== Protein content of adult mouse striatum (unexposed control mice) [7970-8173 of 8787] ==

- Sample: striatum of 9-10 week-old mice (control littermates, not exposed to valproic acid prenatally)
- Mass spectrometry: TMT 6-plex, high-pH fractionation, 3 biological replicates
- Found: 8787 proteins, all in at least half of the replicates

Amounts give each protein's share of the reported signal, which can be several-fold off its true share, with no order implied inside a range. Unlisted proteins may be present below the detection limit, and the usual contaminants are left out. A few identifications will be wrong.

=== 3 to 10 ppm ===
- Adgre5
- Adipor2
- Ankrd40
- Antkmt
- Arf2
- Arid5b
- Atpsckmt
- Bach1
- Bin3
- Brwd3
- Cacng7
- Cbfa2t2
- Ccdc106
- Ccpg1
- Ccser1
- Cep120
- Cfap298
- Chd1
- Chmp1b1
- Chpf
- Ckm
- COA4
- Crim1
- Csgalnact2
- Ctsc
- Cwc25
- Dalrd3
- Dbndd1
- Dcaf13
- Degs1
- Dgcr6
- Dipk1a
- Dnaaf9
- Dnah3
- Dock6
- Dpm3
- Dusp7
- Dynlt2b
- Eef1akmt4-Ece2
- Egr3
- Eif2ak3
- Emp2
- Epha8
- Erich3
- Faap100
- Fam118a
- Fbxl19
- Fggy
- Fiz1
- Frmd6
- Galnt14
- Gatc
- Gmeb2
- Gnptg
- Gorasp1
- Gpatch1
- Gpr19
- Gpr88
- Gramd2a
- Grid2ip
- Gtf2h2
- Hmbox1
- Hook2
- Hspbap1
- Id4
- Idnk
- Iffo2
- Ifi35
- Inmt
- Ints14
- Kansl3
- Kcnip1
- Kcnmb4
- Kdm4c
- Kirrel1
- Klhl12
- L3hypdh
- L3mbtl2
- Lhfpl3
- Lin54
- Lmo1
- Lrrc28
- Lypd6
- Lysmd3
- Lyz1
- Mcub
- Mdh1b
- Med12
- Med25
- Mest
- Mettl17
- Mettl18
- Mfsd10
- Mfsd8
- Mgat5b
- Mief2
- Mllt3
- Mnt
- Mtus1
- Myh3
- Myo3b
- Myt1
- Mzt2
- Narf
- Nectin2
- Nfatc3
- Ngb
- Nhp2
- Nkap
- Nr4a1
- Nsmaf
- Nxph3
- Oma1
- Pagr1a
- Pard6a
- Pde3a
- Per2
- Pgghg
- Phf10
- Pigu
- Plcxd2
- Plekhh1
- Plekhm1
- Plppr2
- Pno1
- Pofut1
- Poli
- Polr1b
- Pon3
- Pop7
- Prdm10
- Psmb10
- Ptpn7
- Bombesin receptor-activated protein C6orf89 homolog (Q99KU6)
- Qsox1
- Rab36
- Rad1
- Rbfox1
- Rbms3
- Rgl2
- Rnaseh2c
- Rnf10
- Rnf115
- Rpf2
- Rpp14
- Rpp40
- Rrn3
- Sbk1
- Sdk1
- Selenoh
- Selenop
- Sema6b
- Septin14
- Setd1b
- Sh3rf3
- Slc25a30
- Slc6a15
- Sox9
- Spns1
- Sppl2a
- Sqle
- Srf
- Ssx2ip
- Sult1a1
- Tacr1
- Tbc1d14
- Tbc1d30
- Tceal1
- Tent4a
- Tmem151a
- Tmem158
- Tmem205
- Tmem255a
- Tmem38a
- Tmtc1
- Tnks2
- Tnrc6a
- Tpgs2
- Tpk1
- Traf6
- Trex1
- Trim69
- Trip6
- Trpc1
- Trpc6
- Ttc4
- Tti2
- Ttr
- Ube2g2
- Uox
- Usp2
- Usp53
- Utp11
- Vamp5
- Vps54
- Wdr4
- Wdr89
- Yaf2
- Zfp28
- Zfx
- Znf143
- Znf414
- Znf511
- Znf667